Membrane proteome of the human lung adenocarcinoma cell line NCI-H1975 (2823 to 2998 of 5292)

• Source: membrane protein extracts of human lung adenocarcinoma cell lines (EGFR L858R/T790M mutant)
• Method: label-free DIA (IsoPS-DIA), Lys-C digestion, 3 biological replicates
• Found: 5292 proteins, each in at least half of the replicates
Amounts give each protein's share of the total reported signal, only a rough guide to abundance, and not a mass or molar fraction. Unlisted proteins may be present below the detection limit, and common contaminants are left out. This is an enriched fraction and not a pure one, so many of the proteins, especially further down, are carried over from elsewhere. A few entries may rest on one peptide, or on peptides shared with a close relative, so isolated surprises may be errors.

| rank | gene | description | amount (ppm) | seen in | usual location |
| --- | --- | --- | --- | --- | --- |
| 2823 | TIMM13 | Mitochondrial import inner membrane translocase subunit Tim13 | 27 | 3/3 | mitochondrion |
| 2824 | LIPH | Lipase member H | 27 | 3/3 | secreted and cell membrane |
| 2825 | EXOSC8 | Exosome complex component RRP43 | 27 | 3/3 | cytoplasm and nucleus |
| 2826 | GLIPR2 | Golgi-associated plant pathogenesis-related protein 1 | 27 | 3/3 | Golgi |
| 2827 | HELZ2 | 3'-5' exoribonuclease HELZ2 | 27 | 3/3 | cytoplasm |
| 2828 | ARFGEF1 | Brefeldin A-inhibited guanine nucleotide-exchange protein 1 | 27 | 3/3 | cytoplasm and perinuclear region |
| 2829 | PABPN1 | Polyadenylate-binding protein 2 | 27 | 3/3 | nucleus and cytoplasm |
| 2830 | NKAP | NF-kappa-B-activating protein | 27 | 3/3 | nucleus |
| 2831 | DLG5 | Disks large homolog 5 | 27 | 3/3 | cell junction and cell membrane |
| 2832 | ARHGEF16 | Rho guanine nucleotide exchange factor 16 | 27 | 3/3 | cytoplasm |
| 2833 | KNOP1 | Lysine-rich nucleolar protein 1 | 27 | 3/3 | nucleus and nucleolus |
| 2834 | EXTL3 | Exostosin-like 3 | 27 | 3/3 | endoplasmic reticulum and Golgi |
| 2835 | RPS19BP1 | Active regulator of SIRT1 | 27 | 3/3 | nucleus and nucleolus |
| 2836 | RPRD1B | Regulation of nuclear pre-mRNA domain-containing protein 1B | 27 | 3/3 | nucleus |
| 2837 | CIAPIN1 | Anamorsin | 27 | 3/3 | cytoplasm and nucleus |
| 2838 | CISD3 | CDGSH iron-sulfur domain-containing protein 3, mitochondrial | 26 | 3/3 | mitochondrion |
| 2839 | UGCG | Ceramide glucosyltransferase | 26 | 3/3 | Golgi |
| 2840 | KAT7 | Histone acetyltransferase KAT7 | 26 | 3/3 | nucleus and chromosome |
| 2841 | FUBP1 | Far upstream element-binding protein 1 | 26 | 3/3 | nucleus |
| 2842 | DHFR | Dihydrofolate reductase | 26 | 2/3 | mitochondrion and cytoplasm |
| 2843 | ATRX | Transcriptional regulator ATRX | 26 | 3/3 | nucleus and chromosome |
| 2844 | FKBP8 | Peptidyl-prolyl cis-trans isomerase FKBP8 | 26 | 3/3 | mitochondrion |
| 2845 | ADPGK | ADP-dependent glucokinase | 26 | 3/3 | secreted |
| 2846 | IMUP | Immortalization up-regulated protein | 26 | 3/3 | nucleus |
| 2847 | RAD23A | UV excision repair protein RAD23 homolog A | 26 | 3/3 | nucleus |
| 2848 | FABP5 | Fatty acid-binding protein 5 | 26 | 3/3 | cytoplasm and nucleus |
| 2849 | MT-ND1 | NADH-ubiquinone oxidoreductase chain 1 | 26 | 3/3 | mitochondrion |
| 2850 | MARCHF5 | E3 ubiquitin-protein ligase MARCHF5 | 26 | 3/3 | mitochondrion and endoplasmic reticulum |
| 2851 | WASHC5 | WASH complex subunit 5 | 26 | 3/3 | cytoplasm and cytosol |
| 2852 | DHX57 | Putative ATP-dependent RNA helicase DHX57 | 26 | 3/3 |  |
| 2853 | USP6NL | USP6 N-terminal-like protein | 26 | 3/3 | Golgi and cytoplasmic vesicle |
| 2854 | TMEM126A | Transmembrane protein 126A | 26 | 3/3 | mitochondrion |
| 2855 | PTGES2 | Prostaglandin E synthase 2 | 26 | 3/3 | Golgi and cytoplasm |
| 2856 | MPP4 | MAGUK p55 subfamily member 4 | 26 | 3/3 | cytoplasm |
| 2857 | BST1 | ADP-ribosyl cyclase/cyclic ADP-ribose hydrolase 2 | 26 | 3/3 | cell membrane |
| 2858 | NCAPH | Condensin complex subunit 2 | 26 | 3/3 | nucleus and cytoplasm |
| 2859 | RRP36 | Ribosomal RNA processing protein 36 homolog | 26 | 3/3 | nucleus and nucleolus |
| 2860 | RABL3 | Rab-like protein 3 | 26 | 3/3 |  |
| 2861 | TAF15 | TATA-binding protein-associated factor 2N | 26 | 3/3 | nucleus and cytoplasm |
| 2862 | ATG7 | Ubiquitin-like modifier-activating enzyme ATG7 | 26 | 3/3 | cytoplasm and preautophagosomal structure |
| 2863 | ANK3 | Ankyrin-3 | 26 | 3/3 | cytoplasm and cytoskeleton |
| 2864 | BLZF1 | Golgin-45 | 26 | 3/3 | Golgi and nucleus |
| 2865 | OBSL1 | Obscurin-like protein 1 | 26 | 3/3 | cytoplasm and cytoskeleton |
| 2866 | MRM3 | rRNA methyltransferase 3, mitochondrial | 26 | 3/3 | mitochondrion |
| 2867 | MT-ND4 | NADH-ubiquinone oxidoreductase chain 4 | 26 | 3/3 | mitochondrion |
| 2868 | PLEKHA7 | Pleckstrin homology domain-containing family A member 7 | 26 | 3/3 | cell junction and adherens junction |
| 2869 | GRK6 | G protein-coupled receptor kinase 6 | 26 | 3/3 | membrane |
| 2870 | TRAF2 | TNF receptor-associated factor 2 | 26 | 3/3 | cytoplasm |
| 2871 | CSNK2B | Casein kinase II subunit beta | 26 | 3/3 | nucleus |
| 2872 | PDIA5 | Protein disulfide-isomerase A5 | 26 | 3/3 | endoplasmic reticulum |
| 2873 | TRMT2A | tRNA (uracil-5-)-methyltransferase homolog A | 26 | 3/3 | cytoplasm and cytosol |
| 2874 | ASS1 | Argininosuccinate synthase | 26 | 3/3 | cytoplasm and cytosol |
| 2875 | AKAP13 | A-kinase anchor protein 13 | 26 | 3/3 | cytoplasm and cytosol |
| 2876 | NDUFB8 | NADH dehydrogenase [ubiquinone] 1 beta subcomplex subunit 8, mitochondrial | 26 | 3/3 | mitochondrion |
| 2877 | LTBR | Tumor necrosis factor receptor superfamily member 3 | 26 | 3/3 | membrane |
| 2878 | ZNF207 | BUB3-interacting and GLEBS motif-containing protein ZNF207 | 26 | 3/3 | nucleus and chromosome |
| 2879 | PPP1R10 | Serine/threonine-protein phosphatase 1 regulatory subunit 10 | 26 | 3/3 | nucleus and chromosome |
| 2880 | PEA15 | Astrocytic phosphoprotein PEA-15 | 26 | 3/3 | cytoplasm |
| 2881 | PAFAH1B1 | Platelet-activating factor acetylhydrolase IB subunit beta | 26 | 3/3 | cytoplasm and cytoskeleton |
| 2882 | SNAPIN | SNARE-associated protein Snapin | 26 | 3/3 | membrane and cytoplasm |
| 2883 | TP53BP1 | TP53-binding protein 1 | 26 | 3/3 | nucleus and chromosome |
| 2884 | ESD | S-formylglutathione hydrolase | 26 | 3/3 | cytoplasm and cytoplasmic vesicle |
| 2885 | RAB30 | Ras-related protein Rab-30 | 26 | 3/3 | membrane and Golgi |
| 2886 | TSR1 | Pre-rRNA-processing protein TSR1 homolog | 26 | 3/3 | nucleus and nucleolus |
| 2887 | FIBP | Acidic fibroblast growth factor intracellular-binding protein | 26 | 3/3 | nucleus and endomembrane system |
| 2888 | POGLUT3 | Protein O-glucosyltransferase 3 | 26 | 3/3 | endoplasmic reticulum |
| 2889 | COMMD4 | COMM domain-containing protein 4 | 26 | 3/3 | cytoplasm and nucleus |
| 2890 | ACAP2 | Arf-GAP with coiled-coil, ANK repeat and PH domain-containing protein 2 | 26 | 3/3 | cell membrane and endosome membrane |
| 2891 | IFIT5 | Interferon-induced protein with tetratricopeptide repeats 5 | 26 | 3/3 | cell projection and ruffle membrane |
| 2892 | AGPAT3 | 1-acyl-sn-glycerol-3-phosphate acyltransferase gamma | 26 | 3/3 | endoplasmic reticulum and nucleus |
| 2893 | ECT2 | Protein ECT2 | 26 | 3/3 | nucleus and cytoplasm |
| 2894 | RCC2 | Protein RCC2 | 26 | 3/3 | nucleus and nucleolus |
| 2895 | USP33 | Ubiquitin carboxyl-terminal hydrolase 33 | 26 | 3/3 | cytoplasm and perinuclear region |
| 2896 | RAB25 | Ras-related protein Rab-25 | 26 | 3/3 | cell membrane and cytoplasmic vesicle |
| 2897 | AKAP1 | A-kinase anchor protein 1, mitochondrial | 26 | 3/3 | mitochondrion |
| 2898 | TRIM14 | Tripartite motif-containing protein 14 | 26 | 3/3 | mitochondrion and cytoplasmic vesicle |
| 2899 | EPS15L1 | Epidermal growth factor receptor substrate 15-like 1 | 26 | 3/3 | cell membrane and nucleus |
| 2900 | PML | Protein PML | 26 | 3/3 | nucleus and nucleoplasm |
| 2901 | BICD1 | Protein bicaudal D homolog 1 | 26 | 2/3 | Golgi |
| 2902 | OSBPL10 | Oxysterol-binding protein-related protein 10 | 25 | 3/3 | cytoplasm and cytoskeleton |
| 2903 | NUDC | Nuclear migration protein nudC | 25 | 3/3 | cytoplasm and cytoskeleton |
| 2904 | MANEA | Glycoprotein endo-alpha-1,2-mannosidase | 25 | 3/3 | Golgi |
| 2905 | NDST1 | Bifunctional heparan sulfate N-deacetylase/N-sulfotransferase 1 | 25 | 3/3 | Golgi |
| 2906 | TMEM65 | Transmembrane protein 65 | 25 | 3/3 | cell membrane and mitochondrion |
| 2907 | CRYBG3 | Very large A-kinase anchor protein | 25 | 3/3 |  |
| 2908 | ATP6V1H | V-type proton ATPase subunit H | 25 | 3/3 | cytoplasmic vesicle and clathrin-coated vesicle membrane |
| 2909 | DNM1L | Dynamin-1-like protein | 25 | 3/3 | cytoplasm and cytosol |
| 2910 | SH3BGRL3 | SH3 domain-binding glutamic acid-rich-like protein 3 | 25 | 3/3 | cytoplasm and cytosol |
| 2911 | SLC16A5 | Monocarboxylate transporter 6 | 25 | 2/3 | cell membrane |
| 2912 | FAM83F | Protein FAM83F | 25 | 3/3 | cell membrane |
| 2913 | NOP16 | Nucleolar protein 16 | 25 | 3/3 | nucleus and nucleolus |
| 2914 | MTHFD2 | Bifunctional methylenetetrahydrofolate dehydrogenase/cyclohydrolase, mitochondrial | 25 | 3/3 | mitochondrion |
| 2915 | CTBP2 | C-terminal-binding protein 2 | 25 | 3/3 | nucleus and synapse |
| 2916 | EIF2B1 | Translation initiation factor eIF2B subunit alpha | 25 | 3/3 | cytoplasm and cytosol |
| 2917 | REPS1 | RalBP1-associated Eps domain-containing protein 1 | 25 | 3/3 | membrane and clathrin-coated pit |
| 2918 | RNF139 | E3 ubiquitin-protein ligase RNF139 | 25 | 3/3 | endoplasmic reticulum |
| 2919 | SYT1 | Synaptotagmin-1 | 25 | 3/3 | cytoplasmic vesicle and secretory vesicle membrane |
| 2920 | TEX261 | Protein TEX261 | 25 | 3/3 | membrane |
| 2921 | POLD2 | DNA polymerase delta subunit 2 | 25 | 3/3 | nucleus |
| 2922 | DNAJC16 | DnaJ homolog subfamily C member 16 | 25 | 3/3 | endoplasmic reticulum |
| 2923 | ARHGEF7 | Rho guanine nucleotide exchange factor 7 | 25 | 3/3 | cell junction and focal adhesion |
| 2924 | ZDHHC9 | Palmitoyltransferase ZDHHC9 | 25 | 3/3 | endoplasmic reticulum and Golgi |
| 2925 | RTCA | RNA 3'-terminal phosphate cyclase | 25 | 3/3 | nucleus and nucleoplasm |
| 2926 | DDX51 | ATP-dependent RNA helicase DDX51 | 25 | 3/3 | nucleus and nucleolus |
| 2927 | VASP | Vasodilator-stimulated phosphoprotein | 25 | 3/3 | cytoplasm and cytoskeleton |
| 2928 | GTPBP2 | GTP-binding protein 2 | 25 | 3/3 |  |
| 2929 | RER1 | Protein RER1 | 25 | 3/3 | Golgi |
| 2930 | ACE | Angiotensin-converting enzyme | 25 | 3/3 | cell membrane and cytoplasm |
| 2931 | APTX | Aprataxin | 25 | 3/3 | nucleus and nucleoplasm |
| 2932 | ECSIT | Evolutionarily conserved signaling intermediate in Toll pathway, mitochondrial | 25 | 3/3 | cytoplasm and nucleus |
| 2933 | PGM1 | Phosphoglucomutase-1 | 25 | 3/3 | cytoplasm |
| 2934 | SUGT1 | Protein SGT1 homolog | 25 | 3/3 | cytoplasm and nucleus |
| 2935 | PRMT3 | Protein arginine N-methyltransferase 3 | 25 | 3/3 | cytoplasm and cytosol |
| 2936 | TBC1D15 | TBC1 domain family member 15 | 25 | 3/3 | cytoplasm |
| 2937 | ZC3H18 | Zinc finger CCCH domain-containing protein 18 | 25 | 3/3 | nucleus |
| 2938 | TNFAIP1/KCTD13/KCTD10 | BTB/POZ domain-containing adapter for CUL3-mediated RhoA degradation protein 2 | 25 | 3/3 | cytoplasm and nucleus |
| 2939 | RBM42 | RNA-binding protein 42 | 25 | 3/3 | nucleus and cytoplasm |
| 2940 | DCTN2 | Dynactin subunit 2 | 25 | 3/3 | cytoplasm and cytoskeleton |
| 2941 | PLA2G7 | Platelet-activating factor acetylhydrolase | 25 | 3/3 | secreted and extracellular space |
| 2942 | RASA2 | Ras GTPase-activating protein 2 | 25 | 3/3 | cytoplasm and perinuclear region |
| 2943 | C1orf21 | Uncharacterized protein C1orf21 | 25 | 3/3 |  |
| 2944 | PICALM | Phosphatidylinositol-binding clathrin assembly protein | 25 | 3/3 | cell membrane and membrane |
| 2945 | BCAM | Basal cell adhesion molecule | 25 | 3/3 | cell membrane |
| 2946 | LRWD1 | Leucine-rich repeat and WD repeat-containing protein 1 | 25 | 3/3 | nucleus and chromosome |
| 2947 | ELOC | Elongin-C | 25 | 3/3 | nucleus |
| 2948 | TRIM8 | E3 ubiquitin-protein ligase TRIM8 | 25 | 3/3 | cytoplasm and nucleus |
| 2949 | NELFB | Negative elongation factor B | 25 | 3/3 | nucleus |
| 2950 | ACOT7 | Cytosolic acyl coenzyme A thioester hydrolase | 25 | 3/3 | cytoplasm and cytosol |
| 2951 | DLGAP4 | Disks large-associated protein 4 | 25 | 3/3 | membrane |
| 2952 | NMI | N-myc-interactor | 25 | 3/3 | cytoplasm and nucleus |
| 2953 | SF3B6 | Splicing factor 3B subunit 6 | 25 | 3/3 | nucleus |
| 2954 | RIT1 | GTP-binding protein Rit1 | 25 | 3/3 | cell membrane |
| 2955 | ADGRF1 | Adhesion G-protein coupled receptor F1 | 25 | 3/3 | cell membrane and secreted |
| 2956 | PPAT | Amidophosphoribosyltransferase | 25 | 3/3 |  |
| 2957 | ITFG1 | T-cell immunomodulatory protein | 25 | 3/3 | secreted and membrane |
| 2958 | ICMT | Protein-S-isoprenylcysteine O-methyltransferase | 25 | 3/3 | endoplasmic reticulum |
| 2959 | EML1 | Echinoderm microtubule-associated protein-like 1 | 25 | 3/3 | cytoplasm and perinuclear region |
| 2960 | COPZ1 | Coatomer subunit zeta-1 | 25 | 3/3 | cytoplasm and Golgi |
| 2961 | KIFBP | KIF-binding protein | 25 | 3/3 | cytoplasm and cytoskeleton |
| 2962 | TMEM67 | Meckelin | 25 | 3/3 | cell membrane and endoplasmic reticulum |
| 2963 | TRABD | TraB domain-containing protein | 25 | 3/3 |  |
| 2964 | ZC3H13 | Zinc finger CCCH domain-containing protein 13 | 25 | 3/3 | nucleus and nucleoplasm |
| 2965 | GOLGA1 | Golgin subfamily A member 1 | 25 | 3/3 | Golgi and cytoplasmic vesicle |
| 2966 | ARL6IP4 | ADP-ribosylation factor-like protein 6-interacting protein 4 | 25 | 3/3 | nucleus and nucleolus |
| 2967 | C1orf226 | Uncharacterized protein C1orf226 | 24 | 3/3 |  |
| 2968 | ZNF638 | Zinc finger protein 638 | 24 | 3/3 | nucleus |
| 2969 | GLDC | Glycine dehydrogenase (decarboxylating), mitochondrial | 24 | 2/3 | mitochondrion |
| 2970 | PCCA | Propionyl-CoA carboxylase alpha chain, mitochondrial | 24 | 3/3 | mitochondrion |
| 2971 | UBE2J2 | Ubiquitin-conjugating enzyme E2 J2 | 24 | 3/3 | endoplasmic reticulum |
| 2972 | SLC39A14 | Metal cation symporter ZIP14 | 24 | 3/3 | cell membrane and apical cell membrane |
| 2973 | PIEZO1 | Piezo-type mechanosensitive ion channel component 1 | 24 | 3/3 | endoplasmic reticulum and cell membrane |
| 2974 | MPRIP | Myosin phosphatase Rho-interacting protein | 24 | 3/3 | cytoplasm and cytoskeleton |
| 2975 | SIK3 | Serine/threonine-protein kinase SIK3 | 24 | 3/3 | cytoplasm |
| 2976 | TRIOBP | TRIO and F-actin-binding protein | 24 | 3/3 | nucleus and cytoplasm |
| 2977 | MEMO1 | Protein MEMO1 | 24 | 3/3 |  |
| 2978 | MID1 | E3 ubiquitin-protein ligase Midline-1 | 24 | 3/3 | cytoplasm and cytoskeleton |
| 2979 | PNP | Purine nucleoside phosphorylase | 24 | 3/3 | cytoplasm |
| 2980 | CNST | Consortin | 24 | 3/3 | cell membrane and Golgi |
| 2981 | SORT1 | Sortilin | 24 | 2/3 | Golgi and endosome membrane |
| 2982 | UGGT2 | UDP-glucose:glycoprotein glucosyltransferase 2 | 24 | 3/3 | endoplasmic reticulum |
| 2983 | PBDC1 | Protein PBDC1 | 24 | 3/3 |  |
| 2984 | ARL4C | ADP-ribosylation factor-like protein 4C | 24 | 3/3 | cell projection and filopodium |
| 2985 | CCZ1B/CCZ1 | Vacuolar fusion protein CCZ1 homolog B | 24 | 3/3 | lysosome |
| 2986 | COPS7B | COP9 signalosome complex subunit 7b | 24 | 3/3 | cytoplasm and nucleus |
| 2987 | TMPO | Lamina-associated polypeptide 2, isoforms beta/gamma | 24 | 3/3 | nucleus and cytoplasm |
| 2988 | SMAD3 | Mothers against decapentaplegic homolog 3 | 24 | 3/3 | cytoplasm and nucleus |
| 2989 | PPP2R5C | Serine/threonine-protein phosphatase 2A 56 kDa regulatory subunit gamma isoform | 24 | 3/3 | nucleus and chromosome |
| 2990 | OSTM1 | Osteopetrosis-associated transmembrane protein 1 | 24 | 3/3 | lysosome |
| 2991 | MRPS30 | Large ribosomal subunit protein mL65 | 24 | 3/3 | mitochondrion |
| 2992 | NCOR1 | Nuclear receptor corepressor 1 | 24 | 3/3 | nucleus |
| 2993 | ITPRIP | Inositol 1,4,5-trisphosphate receptor-interacting protein | 24 | 3/3 | cell membrane and nucleus |
| 2994 | RABGGTA | Geranylgeranyl transferase type-2 subunit alpha | 24 | 3/3 |  |
| 2995 | SIDT1 | SID1 transmembrane family member 1 | 24 | 2/3 | membrane |
| 2996 | ERAL1 | GTPase Era, mitochondrial | 24 | 3/3 | mitochondrion |
| 2997 | C17orf75 | Protein Njmu-R1 | 24 | 3/3 | Golgi and cytoplasmic vesicle |
| 2998 | TPCN2 | Two pore channel protein 2 | 24 | 3/3 | late endosome membrane and lysosome |